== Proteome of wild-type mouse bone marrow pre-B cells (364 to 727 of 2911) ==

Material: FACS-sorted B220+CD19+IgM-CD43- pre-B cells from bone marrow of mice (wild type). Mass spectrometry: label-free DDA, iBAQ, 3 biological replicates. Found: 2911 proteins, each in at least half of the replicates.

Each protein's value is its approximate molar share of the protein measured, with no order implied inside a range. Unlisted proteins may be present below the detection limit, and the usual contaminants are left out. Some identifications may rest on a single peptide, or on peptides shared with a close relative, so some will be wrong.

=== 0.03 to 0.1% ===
Costars family protein ABRACL (Abracl)
Long-chain specific acyl-CoA dehydrogenase, mitochondrial (Acadl)
Acetyl-CoA acetyltransferase, mitochondrial (Acat1)
Actin-like protein 6A (Actl6a)
Acylphosphatase-1 (Acyp1)
Adenylate kinase 2, mitochondrial (Ak2)
THO complex subunit 4 (Alyref/Alyref2)
Acidic leucine-rich nuclear phosphoprotein 32 family member B (Anp32b)
Annexin A11 (Anxa11)
Annexin A6 (Anxa6)
DNA repair nuclease/redox regulator APEX1 (Apex1)
Apoptosis inhibitor 5 (Api5)
Actin-related protein 2/3 complex subunit 5 (Arpc5)
Actin-related protein 2/3 complex subunit 5-like protein (Arpc5l)
Copper transport protein ATOX1 (Atox1)
ATP synthase F(1) complex subunit gamma, mitochondrial (Atp5f1c)
ATP synthase F(0) complex subunit k, mitochondrial (Atp5mk)
ATP synthase peripheral stalk subunit b, mitochondrial (Atp5pb)
Pre-mRNA-splicing factor SPF27 (Bcas2)
B-cell CLL/lymphoma 7 protein family member A (Bcl7a)
Myc box-dependent-interacting protein 1 (Bin1)
Bleomycin hydrolase (Blmh)
Flavin reductase (NADPH) (Blvrb)
Complement component 1 Q subcomponent-binding protein, mitochondrial (C1qbp)
Cathelicidin antimicrobial peptide (Camp)
Calnexin (Canx)
Catalase (Cat)
Core-binding factor subunit beta (Cbfb)
T-complex protein 1 subunit eta (Cct7)
H-2 class II histocompatibility antigen gamma chain (Cd74)
Hsp90 co-chaperone Cdc37 (Cdc37)
Cell division control protein 42 homolog (Cdc42)
CUGBP Elav-like family member 2 (Celf2)
Craniofacial development protein 1 (Cfdp1)
Cold-inducible RNA-binding protein (Cirbp)
CDGSH iron-sulfur domain-containing protein 1 (Cisd1)
Cytosolic non-specific dipeptidase (Cndp2)
Calponin-3 (Cnn3)
2',3'-cyclic-nucleotide 3'-phosphodiesterase (Cnp)
Coatomer subunit epsilon (Cope)
Coronin-1B (Coro1b)
Coronin-7 (Coro7)
Cleavage and polyadenylation specificity factor subunit 6 (Cpsf6)
Cyclic AMP-responsive element-binding protein 1 (Creb1)
Crk-like protein (Crkl)
Tyrosine-protein kinase CSK (Csk)
Spliceosome-associated protein CWC15 homolog (Cwc15)
CYFIP-related Rac1 interactor B (Cyrib)
Deoxycytidine kinase (Dck)
m7GpppX diphosphatase (Dcps)
Dynactin subunit 2 (Dctn2)
DNA damage-binding protein 1 (Ddb1)
Probable ATP-dependent RNA helicase DDX17 (Ddx17)
Dihydrofolate reductase (Dhfr)
ATP-dependent RNA helicase DHX15 (Dhx15)
ATP-dependent RNA helicase A (Dhx9)
DnaJ homolog subfamily C member 8 (Dnajc8)
Dipeptidyl peptidase 3 (Dpp3)
116 kDa U5 small nuclear ribonucleoprotein component (Eftud2)
Eukaryotic translation initiation factor 1A, X-chromosomal (Eif1ax/Eif1a)
Eukaryotic translation initiation factor 2 subunit 1 (Eif2s1)
Eukaryotic translation initiation factor 2 subunit 3, X-linked (Eif2s3x/Eif2s3y)
Eukaryotic translation initiation factor 3 subunit B (Eif3b)
Eukaryotic translation initiation factor 3 subunit C (Eif3c)
Eukaryotic translation initiation factor 3 subunit D (Eif3d)
Eukaryotic translation initiation factor 3 subunit F (Eif3f)
Eukaryotic translation initiation factor 3 subunit G (Eif3g)
Eukaryotic translation initiation factor 3 subunit H (Eif3h)
Eukaryotic translation initiation factor 3 subunit L (Eif3l)
Eukaryotic translation initiation factor 4E (Eif4e)
Eukaryotic translation initiation factor 6 (Eif6)
Electron transfer flavoprotein subunit alpha, mitochondrial (Etfa)
Electron transfer flavoprotein subunit beta (Etfb)
Fatty acid-binding protein 5 (Fabp5)
rRNA 2'-O-methyltransferase fibrillarin (Fbl)
Flap endonuclease 1 (Fen1)
Mitochondrial fission 1 protein (Fis1)
Filamin-A (Flna)
Far upstream element-binding protein 1 (Fubp1)
Rab GDP dissociation inhibitor alpha (Gdi1)
GTPase IMAP family member 4 (Gimap4)
Glyoxalase domain-containing protein 4 (Glod4)
Glutamate dehydrogenase 1, mitochondrial (Glud1)
Guanine nucleotide-binding protein G(i) subunit alpha-2 (Gnai2)
Aspartate aminotransferase, cytoplasmic (Got1)
Aspartate aminotransferase, mitochondrial (Got2)
Growth factor receptor-bound protein 2 (Grb2)
Histone H1.4 (H1-4)
H-2 class II histocompatibility antigen, A beta chain (H2-Ab1)
H-2 class I histocompatibility antigen, D-B alpha chain (H2-D1)
Histone H2B type 1-C/E/G (H2bc4/H2bc18/H2bc9/…)
Trifunctional enzyme subunit alpha, mitochondrial (Hadha)
Histone deacetylase 1 (Hdac1)
Histone H2B type 1-P (Hist1h2bp/H2bc3/H2bc7/…)
Heterogeneous nuclear ribonucleoprotein U-like protein 2 (Hnrnpul2)
Isocitrate dehydrogenase [NAD] subunit alpha, mitochondrial (Idh3a)
Interleukin enhancer-binding factor 2 (Ilf2)
Inositol monophosphatase 1 (Impa1)
Inosine-5'-monophosphate dehydrogenase 2 (Impdh2)
Lysine--tRNA ligase (Kars1)
KH domain-containing, RNA-binding, signal transduction-associated protein 1 (Khdrbs1)
Importin subunit beta-1 (Kpnb1)
LIM and SH3 domain protein 1 (Lasp1)
Delta(14)-sterol reductase LBR (Lbr)
Galectin-1 (Lgals1)
Galectin-9 (Lgals9)
Lamin-B2 (Lmnb2)
U6 snRNA-associated Sm-like protein LSm6 (Lsm6)
U6 snRNA-associated Sm-like protein LSm8 (Lsm8)
Lymphocyte antigen 6D (Ly6d)
Protein mago nashi homolog (Magoh/Magohb)
Myristoylated alanine-rich C-kinase substrate (Marcks)
Matrin-3 (Matr3)
DNA replication licensing factor MCM2 (Mcm2)
DNA replication licensing factor MCM4 (Mcm4)
DNA replication licensing factor MCM5 (Mcm5)
B-lymphocyte antigen CD20 (Ms4a1)
ATP synthase F(0) complex subunit 8 (Mtatp8)
Cytochrome c oxidase subunit 2 (Mtco2)
N-acetylneuraminate-9-phosphate synthase (Nans)
Alpha-soluble NSF attachment protein (Napa)
Nuclear transcription factor Y subunit beta (Nfyb)
Nuclear transcription factor Y subunit gamma (Nfyc)
Neutrophilic granule protein (Ngp)
H/ACA ribonucleoprotein complex subunit 3 (Nop10)
Cleavage and polyadenylation specificity factor subunit 5 (Nudt21)
Nuclear pore glycoprotein p62 (Nup62)
Ornithine aminotransferase, mitochondrial (Oat)
2-oxoglutarate dehydrogenase complex component E1 (Ogdh)
Platelet-activating factor acetylhydrolase IB subunit beta (Pafah1b1)
Bifunctional phosphoribosylaminoimidazole carboxylase/phosphoribosylaminoimidazole succinocarboxamide synthetase (Paics)
Serine/threonine-protein kinase PAK 2 (Pak2)
Poly [ADP-ribose] polymerase 1 (Parp1)
Poly(rC)-binding protein 2 (Pcbp2)
Protein-L-isoaspartate(D-aspartate) O-methyltransferase (Pcmt1)
Pyruvate dehydrogenase E1 component subunit beta, mitochondrial (Pdhb)
PDZ and LIM domain protein 1 (Pdlim1)
Prefoldin subunit 1 (Pfdn1)
Prefoldin subunit 2 (Pfdn2)
Prefoldin subunit 5 (Pfdn5)
Prefoldin subunit 6 (Pfdn6)
6-phosphogluconate dehydrogenase, decarboxylating (Pgd)
Prohibitin 1 (Phb1)
14 kDa phosphohistidine phosphatase (Phpt1)
Peptidyl-prolyl cis-trans isomerase NIMA-interacting 1 (Pin1)
Phosphatidylinositol transfer protein alpha isoform (Pitpna)
Pleckstrin homology domain-containing family A member 2 (Plekha2)
DNA-directed RNA polymerase II subunit RPB3 (Polr2c)
Inorganic pyrophosphatase (Ppa1)
Peptidyl-prolyl cis-trans isomerase D (Ppid)
Peptidyl-prolyl cis-trans isomerase-like 1 (Ppil1)
Protein phosphatase 1G (Ppm1g)
Serine/threonine-protein phosphatase PP1-alpha catalytic subunit (Ppp1ca)
Protein phosphatase 1 regulatory subunit 7 (Ppp1r7)
Thioredoxin-dependent peroxide reductase, mitochondrial (Prdx3)
Prolyl endopeptidase (Prep)
Glucosidase 2 subunit beta (Prkcsh)
Prolyl-tRNA synthetase associated domain-containing protein 1 (Prorsd1)
Phosphoserine aminotransferase (Psat1)
Proteasome subunit alpha type-4 (Psma4)
Proteasome subunit beta type-10 (Psmb10)
Proteasome subunit beta type-3 (Psmb3)
Proteasome subunit beta type-6 (Psmb6)
Proteasome subunit beta type-8 (Psmb8)
26S proteasome regulatory subunit 7 (Psmc2)
26S proteasome regulatory subunit 6B (Psmc4)
26S proteasome regulatory subunit 8 (Psmc5)
26S proteasome regulatory subunit 10B (Psmc6)
26S proteasome non-ATPase regulatory subunit 1 (Psmd1)
26S proteasome non-ATPase regulatory subunit 11 (Psmd11)
26S proteasome non-ATPase regulatory subunit 13 (Psmd13)
26S proteasome non-ATPase regulatory subunit 14 (Psmd14)
26S proteasome non-ATPase regulatory subunit 3 (Psmd3)
Proteasome activator complex subunit 2 (Psme2)
Polypyrimidine tract-binding protein 3 (Ptbp3)
Prostaglandin E synthase 3 (Ptges3)
Prostaglandin reductase 1 (Ptgr1)
Serine/threonine-protein phosphatase 2A activator (Ptpa)
Ras-related protein Rab-14 (Rab14)
Ras-related protein Rab-6A (Rab6a/Rab6b)
Ras-related C3 botulinum toxin substrate 1 (Rac1)
RNA-binding protein Raly (Raly)
Ran-binding protein 3 (Ranbp3)
RNA-binding protein 14 (Rbm14)
Rho-related GTP-binding protein RhoG (Rhog)
RNA-binding protein with serine-rich domain 1 (Rnps1)
Replication protein A 70 kDa DNA-binding subunit (Rpa1)
Ribose-5-phosphate isomerase (Rpia)
Large ribosomal subunit protein uL16 (Rpl10/Rpl10l)
Large ribosomal subunit protein uL13 (Rpl13a)
Large ribosomal subunit protein eL18 (Rpl18)
Large ribosomal subunit protein eL24 (Rpl24)
Large ribosomal subunit protein eL27 (Rpl27)
Large ribosomal subunit protein uL15 (Rpl27a)
Large ribosomal subunit protein eL32 (Rpl32)
Large ribosomal subunit protein eL38 (Rpl38)
Large ribosomal subunit protein eL6 (Rpl6)
Large ribosomal subunit protein eL8 (Rpl7a)
Large ribosomal subunit protein uL6 (Rpl9)
Regulation of nuclear pre-mRNA domain-containing protein 1B (Rprd1b)
Small ribosomal subunit protein uS17 (Rps11)
Small ribosomal subunit protein uS8 (Rps15a)
Small ribosomal subunit protein uS13 (Rps18)
Small ribosomal subunit protein eS25 (Rps25)
Small ribosomal subunit protein eS1 (Rps3a)
Small ribosomal subunit protein eS4 (Rps4x)
Ribonucleoside-diphosphate reductase large subunit (Rrm1)
SUMO-activating enzyme subunit 1 (Sae1)
SAM and SH3 domain-containing protein 3 (Sash3)
Succinate dehydrogenase [ubiquinone] flavoprotein subunit, mitochondrial (Sdha)
Succinate dehydrogenase [ubiquinone] iron-sulfur subunit, mitochondrial (Sdhb)
Protein SEC13 homolog (Sec13)
Selenide, water dikinase 1 (Sephs1)
Septin-1 (Septin1)
Septin-6 (Septin6)
Splicing factor 3A subunit 1 (Sf3a1)
Splicing factor 3B subunit 1 (Sf3b1)
Splicing factor 3B subunit 3 (Sf3b3)
Splicing factor 3B subunit 4 (Sf3b4)
Adapter Sh3bgrl (Sh3bgrl)
Superkiller complex protein 8 (Skic8)
Solute carrier family 25 member 3 (Slc25a3)
ADP/ATP translocase 2 (Slc25a5)
SWI/SNF complex subunit SMARCC1 (Smarcc1)
SWI/SNF-related matrix-associated actin-dependent regulator of chromatin subfamily E member 1 (Smarce1)
Structural maintenance of chromosomes protein 3 (Smc3)
U5 small nuclear ribonucleoprotein 40 kDa protein (Snrnp40)
U1 small nuclear ribonucleoprotein A (Snrpa)
U2 small nuclear ribonucleoprotein A' (Snrpa1)
U1 small nuclear ribonucleoprotein C (Snrpc)
Small nuclear ribonucleoprotein E (Snrpe)
Small nuclear ribonucleoprotein G (Snrpg)
Sorting nexin-5 (Snx5)
Spectrin beta chain, non-erythrocytic 1 (Sptbn1)
Sorcin (Sri)
Serine/arginine-rich splicing factor 6 (Srsf6)
Lupus La protein homolog (Ssb)
Single-stranded DNA-binding protein, mitochondrial (Ssbp1)
Serine/threonine-protein kinase 4 (Stk4)
FACT complex subunit SPT16 (Supt16h)
Switch-associated protein 70 (Swap70)
Thyroid hormone receptor-associated protein 3 (Thrap3)
Talin-1 (Tln1)
Transmembrane emp24 domain-containing protein 10 (Tmed10)
Tropomodulin-3 (Tmod3)
Lamina-associated polypeptide 2, isoforms beta/delta/epsilon/gamma (Tmpo)
Tumor protein D52 (Tpd52)
TRAF-type zinc finger domain-containing protein 1 (Trafd1)
Multifunctional methyltransferase subunit TRM112-like protein (Trmt112)
tRNA (uracil-5-)-methyltransferase homolog A (Trmt2a)
Twinfilin-2 (Twf2)
Thioredoxin domain-containing protein 12 (Txndc12)
Thioredoxin domain-containing protein 17 (Txndc17)
SUMO-activating enzyme subunit 2 (Uba2)
Ubiquitin-conjugating enzyme E2 L3 (Ube2l3)
Ubiquitin-conjugating enzyme E2 N (Ube2n)
Ubiquilin-1 (Ubqln1)
Nucleolar transcription factor 1 (Ubtf)
Cytochrome b-c1 complex subunit 1, mitochondrial (Uqcrc1)
Ubiquitin carboxyl-terminal hydrolase 14 (Usp14)
Ubiquitin carboxyl-terminal hydrolase 5 (Usp5)
Non-selective voltage-gated ion channel VDAC2 (Vdac2)
Non-selective voltage-gated ion channel VDAC3 (Vdac3)
Actin-binding protein WASF2 (Wasf2)
Exportin-1 (Xpo1)
BUB3-interacting and GLEBS motif-containing protein ZNF207 (Znf207)

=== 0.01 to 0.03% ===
Abl interactor 1 (Abi1)
Low molecular weight phosphotyrosine protein phosphatase (Acp1)
Lysophosphatidic acid phosphatase type 6 (Acp6)
Alcohol dehydrogenase class-3 (Adh5)
Adenylosuccinate lyase (Adsl)
Adenylosuccinate synthetase isozyme 2 (Adss2)
Activator of 90 kDa heat shock protein ATPase homolog 1 (Ahsa1)
Annexin A5 (Anxa5)
Arginine and glutamate-rich protein 1 (Arglu1)
Rho GTPase-activating protein 17 (Arhgap17)
ATP synthase peripheral stalk subunit OSCP, mitochondrial (Atp5po)
V-type proton ATPase subunit G 1 (Atp6v1g1)
Apoptosis regulator BAX (Bax)
BolA-like protein 2 (Bola2)
Transcription factor BTF3 homolog 4 (Btf3l4)
eIF5-mimic protein 2 (Bzw1)
Cullin-associated NEDD8-dissociated protein 1 (Cand1)
Calcium-regulated heat stable protein 1 (Carhsp1)
Caspase-3 (Casp3)
Leukocyte surface antigen CD47 (Cd47)
Cysteine and histidine-rich domain-containing protein 1 (Chordc1)
COP9 signalosome complex subunit 4 (Cops4)
Aspartate--tRNA ligase, cytoplasmic (Dars1)
D-dopachrome decarboxylase (Ddt)
ATP-dependent RNA helicase DDX1 (Ddx1)
Dihydrolipoyl dehydrogenase, mitochondrial (Dld)
DnaJ homolog subfamily A member 1 (Dnaja1)
Eukaryotic translation initiation factor 3 subunit A (Eif3a)
Eukaryotic translation initiation factor 3 subunit E (Eif3e)
Eukaryotic translation initiation factor 3 subunit K (Eif3k)
Elongin-B (Elob)
Fc receptor-like A (Fcrla)
Ras GTPase-activating protein-binding protein 1 (G3bp1)
Glutamine amidotransferase-like class 1 domain-containing protein 3, mitochondrial (Gatd3)
General transcription factor IIF subunit 1 (Gtf2f1)
Host cell factor 1 (Hcfc1)
3-hydroxyisobutyrate dehydrogenase, mitochondrial (Hibadh)
High mobility group protein B3 (Hmgb3)
Heat shock-related 70 kDa protein 2 (Hspa2)
Pro-interleukin-16 (Il16)
Importin-5 (Ipo5)
Interferon regulatory factor 4 (Irf4)
Inosine triphosphate pyrophosphatase (Itpa)
BTB/POZ domain-containing protein KCTD12 (Kctd12)
Latexin (Lxn)
Tyrosine-protein kinase Lyn (Lyn)
S-adenosylmethionine synthase isoform type-2 (Mat2a)
LRP chaperone MESD (Mesd)
3-mercaptopyruvate sulfurtransferase (Mpst)
Large ribosomal subunit protein bL12m (Mrpl12)
Mitochondrial peptide methionine sulfoxide reductase (Msra)
S-methyl-5'-thioadenosine phosphorylase (Mtap)
MYG1 exonuclease (Myg1)
Na(+)/H(+) exchange regulatory cofactor NHE-RF1 (Nherf1)
NmrA-like family domain-containing protein 1 (Nmral1)
Nuclear respiratory factor 1 (Nrf1)
ADP-sugar pyrophosphatase (Nudt5)
Protein PBDC1 (Pbdc1)
Phosphoribosylformylglycinamidine synthase (Pfas)
Peptidyl-prolyl cis-trans isomerase NIMA-interacting 4 (Pin4)
1-phosphatidylinositol 4,5-bisphosphate phosphodiesterase gamma-2 (Plcg2)
DNA-directed RNA polymerases I, II, and III subunit RPABC3 (Polr2h)
Peptidyl-prolyl cis-trans isomerase E (Ppie)
cAMP-dependent protein kinase type I-alpha regulatory subunit (Prkar1a)
Proteasome subunit beta type-2 (Psmb2)
26S proteasome non-ATPase regulatory subunit 12 (Psmd12)
26S proteasome non-ATPase regulatory subunit 2 (Psmd2)
26S proteasome non-ATPase regulatory subunit 6 (Psmd6)
Proteasome activator complex subunit 3 (Psme3)
Receptor-type tyrosine-protein phosphatase C (Ptprc)
Uncharacterized protein C11orf98 homolog (Q9D937)
UV excision repair protein RAD23 homolog B (Rad23b)
mRNA export factor (Rae1)
Regulator of chromosome condensation (Rcc1)
Ribonuclease inhibitor (Rnh1)
Large ribosomal subunit protein eL31 (Rpl31)
Large ribosomal subunit protein uL29 (Rpl35)
RNA transcription, translation and transport factor protein (RTRAF)
Sterol carrier protein 2 (Scp2)
Septin-11 (Septin11)
Septin-2 (Septin2)
Sideroflexin-1 (Sfxn1)
SNW domain-containing protein 1 (Snw1)
Spermidine synthase (Srm)
Serrate RNA effector molecule homolog (Srrt)
Serine/arginine-rich splicing factor 4 (Srsf4)
Succinate--CoA ligase [ADP/GDP-forming] subunit alpha, mitochondrial (Suclg1)
Transcription elongation factor SPT5 (Supt5h)
Transcription elongation regulator 1 (Tcerg1)
Mitochondrial import inner membrane translocase subunit Tim8 A (Timm8a1)
Tumor protein D54 (Tpd52l2)
Nucleoprotein TPR (Tpr)
Transformer-2 protein homolog alpha (Tra2a)
Translin (Tsn)
Tubulin beta-6 chain (Tubb6)
Valine--tRNA ligase (Vars1)
Vasodilator-stimulated phosphoprotein (Vasp)
Protein archease (Zbtb8os)